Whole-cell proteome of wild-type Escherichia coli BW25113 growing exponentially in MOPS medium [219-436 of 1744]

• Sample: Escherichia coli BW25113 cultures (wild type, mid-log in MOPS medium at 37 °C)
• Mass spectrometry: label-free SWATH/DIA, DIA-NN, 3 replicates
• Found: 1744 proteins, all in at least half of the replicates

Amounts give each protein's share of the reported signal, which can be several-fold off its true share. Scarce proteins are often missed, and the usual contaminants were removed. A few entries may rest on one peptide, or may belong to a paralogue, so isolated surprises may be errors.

gene	share (%)
pnp	0.098
leuB	0.098
purH	0.098
fkpA	0.097
iscS	0.096
minD	0.096
valS	0.096
grxD	0.095
uspA	0.094
cyoA	0.093
yfbU	0.092
kgtP	0.092
osmC	0.091
ilvB	0.091
fabZ	0.091
purL	0.091
artJ	0.091
glnB	0.091
glnH	0.091
clpX	0.091
aroB	0.09
dapA	0.09
aspS	0.089
arcA	0.089
bcp	0.089
ydfG	0.089
lon	0.088
nusG	0.088
crp	0.087
purT	0.086
hisG	0.085
yqjD	0.085
cysP	0.085
pyrG	0.085
rpiA	0.085
eda	0.084
flu	0.083
purU	0.083
guaA	0.082
wrbA	0.082
bamA	0.081
zwf	0.08
stpA	0.08
alaS	0.08
gcvH	0.08
tcyP	0.079
can	0.078
ileS	0.078
trpB	0.078
bipA	0.077
ppiB	0.077
clpP	0.077
gyrA	0.076
glmS	0.075
dksA	0.075
secY	0.074
panB	0.074
efp	0.074
accD	0.074
infC	0.074
ydgH	0.073
rho	0.073
gltX	0.073
hisB	0.073
kdsA	0.073
folX	0.072
argH	0.072
yajQ	0.072
cyoB	0.071
rpoZ	0.071
yajG	0.071
crl	0.071
nusA	0.071
yibN	0.071
codA	0.071
fabD	0.07
iscU	0.069
hdeA	0.069
gpmI	0.069
erpA	0.069
fklB	0.068
ubiK	0.068
yihD	0.068
gmhA	0.068
dadA	0.067
trpE	0.067
leuS	0.067
deoD	0.067
acrA	0.066
serS	0.066
pykA	0.066
hldD	0.066
glyQ	0.066
proS	0.065
cysJ	0.065
sra	0.065
hinT	0.065
asnA	0.064
ptsH	0.064
fbaB	0.064
glyS	0.063
purM	0.063
hemL	0.063
ftsZ	0.063
nuoC	0.062
pheS	0.062
yidR/hisG	0.062
talA/talB	0.062
recA	0.062
argB	0.062
slyB	0.061
rnb	0.061
thrS	0.06
pepN	0.06
rraA	0.06
purE	0.06
ahpF	0.06
metG	0.06
yhjE	0.06
sspA	0.06
speA	0.059
fabF	0.059
argT	0.058
pgl	0.058
htpG	0.058
tyrB	0.058
ftsH	0.057
ettA	0.057
pepD	0.057
purR	0.057
accC	0.057
ppsA	0.056
hisC	0.056
mdoG	0.056
purD	0.056
murA	0.056
tmaR	0.056
yebF	0.056
bamD	0.055
nuoM	0.055
cpxR	0.055
grxC	0.055
ssb	0.054
ybiS	0.054
rfbB	0.054
katG	0.054
fis	0.053
ribE	0.053
mscL	0.053
ycaR	0.052
clpB	0.052
pyrD	0.051
ychF	0.051
tolB	0.051
hslU	0.051
manZ	0.051
wzzB	0.05
cydA	0.05
folD	0.05
nuoG	0.05
ybaY	0.05
glnS	0.049
tktB	0.049
fbp	0.049
metF	0.049
rfbA	0.049
fabH	0.048
asnB	0.048
aroK	0.047
trpS	0.047
rimM	0.047
artI	0.046
mrp	0.046
moaB	0.046
degP	0.046
yeaD	0.046
cysI	0.046
tyrA	0.045
nadE	0.045
katE	0.045
accA	0.045
argD	0.045
prfB	0.045
rpmA	0.044
guaC	0.044
rbfA	0.044
atpC	0.044
hpt	0.044
minE	0.044
iscA	0.044
rne	0.044
thiG	0.043
lepA	0.043
purF	0.043
cysD	0.043
apt	0.043
glmM	0.043
zapB	0.043
lptA	0.042
hflC	0.042
thiC	0.042
cysH	0.042
ybeD	0.042
surA	0.041
hchA	0.041
nlpA	0.041
mscS	0.041
grxB	0.041
bamC	0.041
nrdA	0.041
yahK	0.041
nfuA	0.04
rpoD	0.04
elbB	0.04
pta	0.04
ihfB	0.04
nagB	0.04
gnsA/gnsB	0.04